**Proteins in whole-cell lysate of human SW480 colorectal cancer cells (rows 1–255 of 1531)**

SW480 is a human colorectal adenocarcinoma line derived from a primary tumour. This lysate serves as the cellular reference for extracellular vesicles that the same cells release into their culture medium. Those vesicles were purified by ultracentrifugation and density separation.

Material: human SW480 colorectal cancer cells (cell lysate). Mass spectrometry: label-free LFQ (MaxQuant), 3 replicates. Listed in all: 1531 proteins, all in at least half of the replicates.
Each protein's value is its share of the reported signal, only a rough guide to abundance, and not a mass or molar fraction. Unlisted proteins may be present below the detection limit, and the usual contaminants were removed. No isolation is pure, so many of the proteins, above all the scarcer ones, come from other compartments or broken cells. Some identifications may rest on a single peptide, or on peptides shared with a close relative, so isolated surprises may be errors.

symbol	name	share (%)	found_in
ACTG1	Actin, cytoplasmic 2	4.8	3/3
EEF1A1	Elongation factor 1-alpha 1	2.6	3/3
TUBA1B	Tubulin alpha-1B chain	2.1	3/3
HSP90AA1	Heat shock protein HSP 90-alpha	2.1	3/3
GAPDH	Glyceraldehyde-3-phosphate dehydrogenase	2	3/3
H4C1	Histone H4	1.8	3/3
TUBB4B	Tubulin beta-4B chain	1.8	3/3
H2BC12L	Histone H2B type F-S	1.7	3/3
ANXA2	Annexin A2	1.6	3/3
H3C1	Histone H3.1	1.5	3/3
PKM	Pyruvate kinase PKM	1.5	3/3
HSPA8	Heat shock cognate 71 kDa protein	1.5	3/3
KRT18	Keratin, type I cytoskeletal 18	1.5	3/3
ENO1	Alpha-enolase	1.5	3/3
PPIA	Peptidyl-prolyl cis-trans isomerase A	1.3	3/3
HSPD1	60 kDa heat shock protein, mitochondrial	1.2	3/3
HSP90AB1	Heat shock protein HSP 90-beta	1.2	3/3
KRT19	Keratin, type I cytoskeletal 19	1.2	3/3
H2AC20	Histone H2A type 2-C	1.1	3/3
CFL1	Cofilin-1	0.73	3/3
TPI1	Triosephosphate isomerase	0.72	3/3
EEF2	Elongation factor 2	0.69	3/3
MYH9	Myosin-9	0.68	3/3
LDHA	L-lactate dehydrogenase A chain	0.67	3/3
PFN1	Profilin-1	0.66	3/3
ACTN4	Alpha-actinin-4	0.65	3/3
NCL	Nucleolin	0.57	3/3
PGK1	Phosphoglycerate kinase 1	0.56	3/3
RPS27A	Ubiquitin-ribosomal protein eS31 fusion protein	0.54	3/3
NPM1	Nucleophosmin	0.53	3/3
YWHAE	14-3-3 protein epsilon	0.51	3/3
TUBB	Tubulin beta chain	0.5	3/3
HMGB1	High mobility group protein B1	0.49	3/3
GSTP1	Glutathione S-transferase P	0.48	3/3
EIF4A1	Eukaryotic initiation factor 4A-I	0.47	3/3
HNRNPK	Heterogeneous nuclear ribonucleoprotein K	0.45	3/3
PRDX1	Peroxiredoxin-1	0.45	3/3
HNRNPA2B1	Heterogeneous nuclear ribonucleoproteins A2/B1	0.45	3/3
HNRNPA1	Heterogeneous nuclear ribonucleoprotein A1	0.43	3/3
HNRNPU	Heterogeneous nuclear ribonucleoprotein U	0.42	3/3
FASN	Fatty acid synthase	0.41	3/3
LDHB	L-lactate dehydrogenase B chain	0.41	3/3
NME1-NME2	Nucleoside diphosphate kinase (EC 2.7.4.6)	0.4	3/3
FLNA	Filamin-A	0.38	3/3
ALDOA	Fructose-bisphosphate aldolase A	0.36	3/3
CSE1L	Exportin-2	0.36	3/3
UBA1	Ubiquitin-like modifier-activating enzyme 1	0.35	3/3
RPL4	Large ribosomal subunit protein uL4	0.35	3/3
MSN	Moesin	0.34	3/3
VIM	Vimentin	0.34	3/3
MDH2	Malate dehydrogenase, mitochondrial	0.33	3/3
SLC25A6	ADP/ATP translocase 3	0.33	3/3
EEF1G	Elongation factor 1-gamma	0.32	3/3
CCT2	T-complex protein 1 subunit beta	0.31	3/3
YWHAZ	14-3-3 protein zeta/delta	0.3	3/3
TGM2	Protein-glutamine gamma-glutamyltransferase 2	0.3	2/3
HSPA5	Endoplasmic reticulum chaperone BiP	0.3	3/3
H1-2	Histone H1.2	0.29	3/3
RAN	GTP-binding nuclear protein Ran	0.29	3/3
ACTC1	Actin, alpha cardiac muscle 1	0.29	3/3
CLIC1	Chloride intracellular channel protein 1	0.28	3/3
RACK1	Small ribosomal subunit protein RACK1	0.27	3/3
EIF5A	Eukaryotic translation initiation factor 5A-1	0.27	3/3
HNRNPC	Heterogeneous nuclear ribonucleoproteins C1/C2	0.27	3/3
DDX5	Probable ATP-dependent RNA helicase DDX5	0.27	3/3
HSP90B1	Endoplasmin	0.27	3/3
ATP5F1B	ATP synthase F(1) complex subunit beta, mitochondrial	0.26	3/3
XRCC5	X-ray repair cross-complementing protein 5	0.26	3/3
RPS3	Small ribosomal subunit protein uS3	0.26	3/3
CLTC	Clathrin heavy chain 1	0.25	3/3
PDIA3	Protein disulfide-isomerase A3	0.25	3/3
RPS4X	Small ribosomal subunit protein eS4, X isoform	0.25	3/3
CCT3	T-complex protein 1 subunit gamma	0.24	3/3
XRCC6	X-ray repair cross-complementing protein 6	0.23	3/3
PTBP1	Polypyrimidine tract-binding protein 1	0.23	3/3
HNRNPH1	Heterogeneous nuclear ribonucleoprotein H	0.22	3/3
GPI	Glucose-6-phosphate isomerase	0.22	3/3
DHX9	ATP-dependent RNA helicase A	0.22	3/3
GANAB	Neutral alpha-glucosidase AB	0.22	3/3
AHCY	Adenosylhomocysteinase	0.22	3/3
PA2G4	Proliferation-associated protein 2G4	0.22	3/3
ACTN1	Alpha-actinin-1	0.22	3/3
HSPB1	Heat shock protein beta-1	0.21	3/3
LGALS1	Galectin-1	0.21	3/3
RBP1	Retinol-binding protein 1	0.21	3/3
PCNA	Proliferating cell nuclear antigen	0.21	3/3
HNRNPM	Heterogeneous nuclear ribonucleoprotein M	0.21	3/3
CCT5	T-complex protein 1 subunit epsilon	0.21	3/3
RPL7A	Large ribosomal subunit protein eL8	0.2	3/3
CCT4	T-complex protein 1 subunit delta	0.2	3/3
CCT7	T-complex protein 1 subunit eta	0.2	3/3
P4HB	Protein disulfide-isomerase	0.2	3/3
VDAC1	Non-selective voltage-gated ion channel VDAC1	0.2	3/3
RPL7	Large ribosomal subunit protein uL30	0.19	3/3
CCT8	T-complex protein 1 subunit theta	0.19	3/3
RPS9	Small ribosomal subunit protein uS4	0.19	3/3
PGAM1	Phosphoglycerate mutase 1	0.19	3/3
LCP1	Plastin-2	0.19	3/3
RPS8	Small ribosomal subunit protein eS8	0.18	3/3
CCT6A	T-complex protein 1 subunit zeta	0.18	3/3
TCP1	T-complex protein 1 subunit alpha	0.18	3/3
RPS16	Small ribosomal subunit protein uS9	0.18	3/3
RPSA	40S ribosomal protein SA	0.18	3/3
SYNCRIP	Heterogeneous nuclear ribonucleoprotein Q	0.18	3/3
EZR	Ezrin	0.18	3/3
SHMT2	Serine hydroxymethyltransferase, mitochondrial	0.18	3/3
H1-5	Histone H1.5	0.17	3/3
DYNC1H1	Cytoplasmic dynein 1 heavy chain 1	0.17	3/3
HSPE1	10 kDa heat shock protein, mitochondrial	0.17	3/3
PABPC1	Polyadenylate-binding protein 1	0.17	3/3
PHB1	Prohibitin 1	0.17	3/3
ARHGDIA	Rho GDP-dissociation inhibitor 1	0.17	3/3
DDX21	Nucleolar RNA helicase 2	0.17	3/3
PAICS	Bifunctional phosphoribosylaminoimidazole carboxylase/phosphoribosylaminoimidazole succinocarboxamide synthetase	0.16	3/3
CALR	Calreticulin	0.16	3/3
LMNA	Prelamin-A/C	0.16	3/3
RPS7	Small ribosomal subunit protein eS7	0.16	3/3
NONO	Non-POU domain-containing octamer-binding protein	0.16	3/3
RPS3A	Small ribosomal subunit protein eS1	0.16	3/3
ATP5F1A	ATP synthase F(1) complex subunit alpha, mitochondrial	0.16	3/3
RPS13	Small ribosomal subunit protein uS15	0.16	3/3
PLEC	Plectin	0.15	3/3
HNRNPD	Heterogeneous nuclear ribonucleoprotein D0	0.15	3/3
LRPPRC	Leucine-rich PPR motif-containing protein, mitochondrial	0.15	3/3
PPIB	Peptidyl-prolyl cis-trans isomerase B	0.15	3/3
IPO5	Importin-5	0.15	3/3
PCBP2	Poly(rC)-binding protein 2	0.15	3/3
GDI2	Rab GDP dissociation inhibitor beta	0.15	3/3
TRIM28	Transcription intermediary factor 1-beta	0.15	3/3
RPS11	Small ribosomal subunit protein uS17	0.15	3/3
PARP1	Poly [ADP-ribose] polymerase 1	0.14	3/3
RPS18	Small ribosomal subunit protein uS13	0.14	3/3
SFPQ	Splicing factor, proline- and glutamine-rich	0.14	3/3
RPLP0	Large ribosomal subunit protein uL10	0.14	3/3
HSPA9	Stress-70 protein, mitochondrial	0.14	3/3
SLC25A5	ADP/ATP translocase 2	0.14	3/3
TPM4	Tropomyosin alpha-4 chain	0.14	3/3
FKBP4	Peptidyl-prolyl cis-trans isomerase FKBP4	0.14	3/3
RPLP2	Large ribosomal subunit protein P2	0.14	3/3
VCP	Transitional endoplasmic reticulum ATPase	0.14	3/3
RPL18	60S ribosomal protein L18	0.14	3/3
RPS2	Small ribosomal subunit protein uS5	0.14	3/3
HNRNPL	Heterogeneous nuclear ribonucleoprotein L	0.14	3/3
STIP1	Stress-induced-phosphoprotein 1	0.14	3/3
CTNNB1	Catenin beta-1	0.14	3/3
PHB2	Prohibitin-2	0.14	3/3
PARK7	Parkinson disease protein 7	0.14	3/3
GOT2	Aspartate aminotransferase, mitochondrial	0.13	3/3
RPL6	Large ribosomal subunit protein eL6	0.13	3/3
RPL3	Large ribosomal subunit protein uL3	0.13	3/3
HSP90AB2P	Putative heat shock protein HSP 90-beta 2	0.13	3/3
EEF1B2	Elongation factor 1-beta	0.13	3/3
CALM2	Calmodulin-2	0.13	3/3
PRDX6	Peroxiredoxin-6	0.13	3/3
DDX39B	Spliceosome RNA helicase DDX39B	0.13	3/3
RPS5	40S ribosomal protein S5	0.12	3/3
RPL10A	Large ribosomal subunit protein uL1	0.12	3/3
TXN	Thioredoxin	0.12	3/3
MATR3	Matrin-3	0.12	3/3
VIL1	Villin-1	0.12	3/3
SPTAN1	Spectrin alpha chain, non-erythrocytic 1	0.12	3/3
ARF4	ADP-ribosylation factor 4	0.12	3/3
RPS15A	Small ribosomal subunit protein uS8	0.12	3/3
HNRNPF	Heterogeneous nuclear ribonucleoprotein F	0.12	3/3
TKT	Transketolase	0.12	3/3
HSPA1B	Heat shock 70 kDa protein 1B	0.12	3/3
ILF3	Interleukin enhancer-binding factor 3	0.12	3/3
YWHAQ	14-3-3 protein theta	0.12	3/3
RPL13	Large ribosomal subunit protein eL13	0.12	3/3
ATIC	Bifunctional purine biosynthesis protein ATIC	0.12	3/3
PDIA4	Protein disulfide-isomerase A4	0.11	3/3
IQGAP1	Ras GTPase-activating-like protein IQGAP1	0.11	3/3
H2BC21	Histone H2B type 2-E	0.11	3/3
RPL8	Large ribosomal subunit protein uL2	0.11	3/3
RPL13A	Large ribosomal subunit protein uL13	0.11	3/3
ANXA3	Annexin A3	0.11	3/3
KARS1	Lysine--tRNA ligase	0.11	3/3
ILF2	Interleukin enhancer-binding factor 2 (cDNA FLJ51660, highly similar to Interleukin enhancer-binding factor 2)	0.11	3/3
HSPH1	Heat shock protein 105 kDa	0.11	3/3
SLC1A5	Neutral amino acid transporter B(0)	0.11	3/3
RPL27	Large ribosomal subunit protein eL27	0.11	3/3
RPS12	Small ribosomal subunit protein eS12	0.11	3/3
WDR1	WD repeat-containing protein 1	0.11	3/3
YWHAB	14-3-3 protein beta/alpha	0.1	3/3
SET	Protein SET	0.1	3/3
RPL12	Large ribosomal subunit protein uL11	0.1	3/3
AARS1	Alanine--tRNA ligase, cytoplasmic	0.1	3/3
RPL5	Large ribosomal subunit protein uL18	0.1	3/3
EEF1D	Elongation factor 1-delta	0.1	3/3
FLNB	Filamin-B	0.099	3/3
TAGLN2	Transgelin-2	0.099	3/3
SSB	Lupus La protein	0.098	3/3
CAD	CAD protein	0.097	3/3
CANX	Calnexin	0.097	3/3
DPYSL2	Dihydropyrimidinase-related protein 2	0.096	3/3
MTHFD1	C-1-tetrahydrofolate synthase, cytoplasmic	0.096	3/3
HNRNPA3	Heterogeneous nuclear ribonucleoprotein A3	0.095	3/3
RPL15	Large ribosomal subunit protein eL15	0.095	3/3
C1QBP	Complement component 1 Q subcomponent-binding protein, mitochondrial	0.095	3/3
CBX3	Chromobox protein homolog 3	0.095	3/3
RPS14	Small ribosomal subunit protein uS11	0.094	3/3
KPNB1	Importin subunit beta-1	0.093	3/3
RPL9	Large ribosomal subunit protein uL6	0.093	3/3
PRDX2	Peroxiredoxin-2	0.092	3/3
SF3B3	Splicing factor 3B subunit 3	0.092	3/3
PRPF8	Pre-mRNA-processing-splicing factor 8	0.091	3/3
H3-7	Histone H3-7	0.091	3/3
MYL6	Myosin light polypeptide 6	0.091	3/3
CS	Citrate synthase	0.091	3/3
RPL18A	Large ribosomal subunit protein eL20	0.09	3/3
TPT1	Translationally-controlled tumor protein	0.09	3/3
NAP1L1	Nucleosome assembly protein 1-like 1	0.09	3/3
TUFM	Elongation factor Tu, mitochondrial	0.089	3/3
RPS20	Small ribosomal subunit protein uS10	0.089	3/3
RPS19	Small ribosomal subunit protein eS19	0.087	3/3
RPL23A	Large ribosomal subunit protein uL23	0.086	3/3
TALDO1	Transaldolase	0.085	3/3
TARS1	Threonine--tRNA ligase 1, cytoplasmic	0.085	3/3
ANXA5	Annexin A5	0.085	3/3
PCBP1	Poly(rC)-binding protein 1	0.085	3/3
PPP1CA	Serine/threonine-protein phosphatase PP1-alpha catalytic subunit	0.085	3/3
FSCN1	Fascin	0.084	3/3
RPL23	Large ribosomal subunit protein uL14	0.084	3/3
PPA1	Inorganic pyrophosphatase	0.084	3/3
RPL10	60S ribosomal protein L10	0.083	3/3
RPS10-NUDT3	RPS10-NUDT3 readthrough	0.083	3/3
RPS17	Small ribosomal subunit protein eS17	0.083	3/3
SLC3A2	4F2 cell-surface antigen heavy chain	0.082	3/3
TPM3	Tropomyosin alpha-3 chain	0.082	3/3
RPN1	Dolichyl-diphosphooligosaccharide--protein glycosyltransferase subunit 1	0.081	3/3
PRKDC	DNA-dependent protein kinase catalytic subunit	0.081	3/3
RPS25	Small ribosomal subunit protein eS25	0.078	3/3
YBX1	Y-box-binding protein 1	0.078	3/3
PLS3	Plastin-3	0.078	3/3
ATP1A1	Sodium/potassium-transporting ATPase subunit alpha-1	0.077	3/3
TFRC	Transferrin receptor protein 1	0.076	3/3
YWHAG	14-3-3 protein gamma	0.076	3/3
TUBB8	Tubulin beta-8 chain	0.076	3/3
VDAC2	Non-selective voltage-gated ion channel VDAC2	0.075	3/3
RBBP4	Histone-binding protein RBBP4	0.075	3/3
UBE2V1	Ubiquitin-conjugating enzyme E2 variant 1	0.074	3/3
SPTBN1	Spectrin beta chain, non-erythrocytic 1	0.073	3/3
RPS6	Small ribosomal subunit protein eS6	0.073	3/3
RPLP1	Large ribosomal subunit protein P1	0.073	3/3
IMPDH2	Inosine-5'-monophosphate dehydrogenase 2	0.073	3/3
PEBP1	Phosphatidylethanolamine-binding protein 1	0.072	3/3
HNRNPR	Heterogeneous nuclear ribonucleoprotein R	0.072	3/3
RPS23	Small ribosomal subunit protein uS12	0.071	3/3
RPL21	Large ribosomal subunit protein eL21	0.071	3/3
PTGES3	Prostaglandin E synthase 3	0.071	3/3
RUVBL1	RuvB-like 1	0.07	3/3
ACTR3	Actin-related protein 3	0.07	3/3
EIF6	Eukaryotic translation initiation factor 6	0.07	3/3
HSD17B10	3-hydroxyacyl-CoA dehydrogenase type-2	0.07	3/3
SERPINH1	Serpin H1	0.069	3/3

The most abundant proteins are cytoskeletal actin and tubulin, glycolytic enzymes such as GAPDH, pyruvate kinase and enolase, chaperones and core histones, as expected for a whole cell. The simple-epithelium keratins KRT18 and KRT19 rank high, in keeping with the line's epithelial origin, and vimentin is also detected.